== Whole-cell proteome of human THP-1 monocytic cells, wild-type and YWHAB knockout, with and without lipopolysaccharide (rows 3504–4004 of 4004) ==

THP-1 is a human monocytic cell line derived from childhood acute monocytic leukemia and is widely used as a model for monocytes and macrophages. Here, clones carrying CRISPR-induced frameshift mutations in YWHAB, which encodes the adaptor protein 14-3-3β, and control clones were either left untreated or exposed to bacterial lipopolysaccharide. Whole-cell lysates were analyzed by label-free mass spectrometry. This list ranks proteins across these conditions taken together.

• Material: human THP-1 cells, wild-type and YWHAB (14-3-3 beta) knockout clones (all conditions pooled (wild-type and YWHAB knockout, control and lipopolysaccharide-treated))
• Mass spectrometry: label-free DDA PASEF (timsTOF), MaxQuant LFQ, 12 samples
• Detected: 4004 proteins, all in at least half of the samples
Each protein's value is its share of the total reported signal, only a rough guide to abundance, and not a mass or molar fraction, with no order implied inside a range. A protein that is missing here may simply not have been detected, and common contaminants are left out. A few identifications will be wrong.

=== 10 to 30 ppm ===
• AACS
• ABCB7
• ABT1
• ACBD5
• ACSF3
• ACTR1B
• ACTR6
• ACTR8
• ADA
• ADAM17
• AGK
• AGT
• ALAD
• ALDH4A1
• AMPD2
• ANKRD17
• ANKRD44
• ANKS1A
• AP5Z1
• ARAP1
• ARFGEF1
• ARHGAP35
• ARID3B
• ARIH1
• ASAP1
• ATF7
• ATP11A
• ATP13A3
• ATP2B1/ATP2B2
• ATRN
• ATRX
• AURKB
• BAG4
• BAZ2A
• BCAT2
• BCS1L
• BLOC1S1
• BLOC1S3
• BMI1
• BMS1
• C11orf98
• C1D
• C5orf22
• CAAP1
• CALCOCO2
• CC2D1A
• CCDC50
• CCDC88B
• CCNA2
• CCPG1
• CD2AP
• CD44
• CDAN1
• CDCA8
• CDK13
• CDK7
• CDKAL1
• CENPC
• CEP97
• CERS6/CERS5
• CHCHD1
• CHD8
• CHP1
• CISD1
• CIZ1
• CMAS
• CMTR1
• CNOT11
• CNOT8
• COG6
• COG7
• COL1A1
• COMMD10
• COQ7
• COX7A2L
• CRADD
• CRK
• CSNK1D
• CTDP1
• CTDSP1
• CTSB
• CTSH
• CUL5
• CYP20A1
• CYTH4
• D2HGDH
• DCP2
• DCTN3
• DDX49
• DEFB1
• DHRS4
• DHTKD1
• DHX33
• DHX35
• DIMT1
• DIS3L2
• DMAP1
• DNAJC5
• DNM3
• DOCK10
• DOCK11
• DOHH
• DPH6
• DSN1
• DYNC1LI2
• EDEM1
• EGFL7
• EHBP1L1
• EHMT2
• EIF4EBP2
• ELL
• ELP1
• EMC8
• EP300
• ERGIC2
• ETNK1
• EXOC2
• EXOC3
• EXOC6
• FAHD2A/FAHD2B
• FECH
• FGD3
• FHIP2A
• FLI1
• FLVCR1
• FNDC3B
• FOXP1
• FPGS
• FRY
• GABARAP
• GABPB1
• GAN
• GAS6
• GEMIN4
• GEMIN8
• GINS1
• GK
• GLCCI1
• GNAQ
• GNE
• GPALPP1
• GPATCH1
• GPATCH8
• GPN3
• GPSM3
• GPT2
• GTPBP10
• GUK1
• GUSB
• GXYLT1
• HDAC3
• HDAC4
• HERC2
• HEXIM1
• HIKESHI
• HINT3
• HM13
• HOOK3
• HSF1
• HTRA2
• HUS1
• HVCN1
• IKBKB
• IL18
• IMPACT
• INIP
• INPP1
• INTS1
• INTS2
• INTS6
• IPO8
• IRF5
• ISCA2
• ITCH
• ITPR1
• KATNA1
• KCMF1
• KHDC4
• KIF20A
• KIFBP
• KLHDC4
• L2HGDH
• LIG4
• LIMD1
• LIN7C/LIN7A
• LRIF1
• LRMDA
• LRR1
• LYST
• LZIC
• MAN2B2
• MAP2K3
• MAP3K1
• MAP7D1
• MAPK9/MAPK10
• MAPKAPK2
• MARK2
• MAVS
• MAZ
• MBD2
• MBOAT7
• MBP
• MECR
• MED12
• MED15
• MED18
• MED29
• MEPCE
• MGA
• MGAT1
• MIA2
• MICU2
• MIOS
• MNAT1
• MPI
• MRGBP
• MRPL2
• MRPL32
• MRPL51
• MRPS12
• MRTFA
• MTG1
• MTHFS
• MTO1
• MVK
• NAA25
• NAF1
• NAV3
• NBAS
• NCAM2
• NDC80
• NDE1/NDEL1
• NDUFAF1
• NDUFAF4
• NDUFB7
• NFATC1
• NIBAN1
• NISCH
• NKIRAS2
• NLRP3
• NME7
• NOMO1
• NTMT1
• NUDT4/NUDT4B/NUDT11/…
• NUF2
• NXT1
• ORC2
• ORC4
• OSBPL1A
• OVCA2
• OXSM
• PAIP1
• PAK1
• PANK4
• PCYOX1
• PDCD2L
• PDLIM5
• PDPK1/PDPK2P
• PDXP
• PIAS4
• PIP4K2C
• PIR
• PLCG1
• PLS1
• PNO1
• POLE
• POLE2
• POLR3B
• PPIL2
• PPP1R2/PPP1R2B
• PPP1R21
• PPP1R3D
• PPP6R3
• PREPL
• PRKAB1/PRKAB2
• PRRC2B
• PTPN9
• PUDP
• QSOX2
• RAB11FIP3
• RAB32
• RABEP1
• RABL2B/RABL2A
• RBM5
• RBMXL1
• RDH13
• RER1
• RFT1
• RGS19
• RHOT1
• RIOK1
• RLIG1
• RMDN3
• RNASEL
• RNF214
• RPAP2
• RPF1
• RRAGC/RRAGD
• RSF1
• SAP30
• SCAF1
• SCAMP4
• SCARB1
• SCFD2
• SCO2
• SCRN3
• SDF4
• SDSL
• SEC24B
• SERPINB6
• SETD7
• SFSWAP
• SHTN1
• SIRT2
• SLC27A4
• SLC2A5
• SLC43A3
• SMARCA2
• SMARCD1
• SMC5
• SMG5
• SMG8
• SMPD4
• SNX4
• SP3
• SPC25
• SPG21
• SPR
• SPRYD7
• SRFBP1
• SRGAP2/SRGAP2B/SRGAP2C
• SS18L1
• SS18L2
• SSR2
• STK3
• STX10
• STX5
• SUGP1
• SYNE3
• SZRD1
• TAOK1
• TBC1D10B
• TBC1D9B
• TCIRG1
• TELO2
• TESC
• TGFB1
• TGOLN2
• THEM4
• THUMPD3
• TIMMDC1
• TIMP1
• TLR2
• TMED8
• TMEM126A
• TMEM59
• TMT1B
• TOP3B
• TPMT
• TRADD
• TRAFD1
• TRAPPC2L
• TRAPPC8
• TRIAP1
• TRIM24
• TRIM27
• TRIM59
• TRIP10
• TTC27
• TTI2
• TTK
• TXNL4A
• TXNL4B
• UBE4B
• UBR1
• USE1
• USF1
• USP11
• USP16
• VAMP3/VAMP2/VAMP1
• VAT1L
• VNN1
• VPS45
• VRK2
• WASH6P
• WDFY4
• WDR55
• WDR89
• WRNIP1
• YRDC
• ZC3H13
• ZFP91
• ZFPL1
• ZMYM2
• ZMYM4
• ZNF131
• ZNF217
• ZNF592

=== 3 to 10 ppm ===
• ABHD12
• ACSL1
• AFG1L
• ANKRD28
• ARFRP1
• ARHGAP30
• ARMCX3
• ARRDC1
• ATM
• BRD1
• BRD8
• BRMS1
• BUB1
• C16orf54
• C8orf82
• CACUL1
• CAMK1
• CAP2
• CASP7
• CBS
• CCNH
• CDC26
• CDK12
• CDK2AP1
• CHTF18
• CMIP
• CMSS1
• CORO2A
• DDA1
• DNAJC1
• ECD
• EMILIN2
• ESS2
• EYA3
• FBXL18
• FTH1
• GCFC2
• GNG10
• GTSE1
• HAUS1
• HCCS
• HDAC6
• KNSTRN
• LCLAT1
• LRCH1
• LSG1
• LTN1
• MAP7D3
• MBD4
• MRPL18
• MRPL35
• MT1F
• MVB12B
• NAB2
• NAT1
• NCDN
• NFKB2
• NFRKB
• NOA1
• NOL8
• OCIAD2
• ODR4
• OSBPL2
• PASK
• PAXBP1
• PCBD2
• PDLIM2
• PDSS2
• PI4KA
• PIAS1
• PLAUR
• POP4
• PPOX
• PPP1R3G
• PRAM1
• PTPRE
• RAB11FIP1
• RAD51AP1
• RCOR3
• REPIN1
• REXO2
• RFXAP
• SENP3
• SERPINB10
• SGF29
• SLC25A19
• SLC35B2
• STAT6
• STX18
• TENM3
• TMSB15A/TMSB15B/TMSB15C
• TNIP1
• TRIM65
• TRIT1
• TTF2
• USP3
• UTP23
• VPS51
• WWP2
• ZFAND1
• ZNF516

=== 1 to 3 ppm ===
• TSC2
• TTC17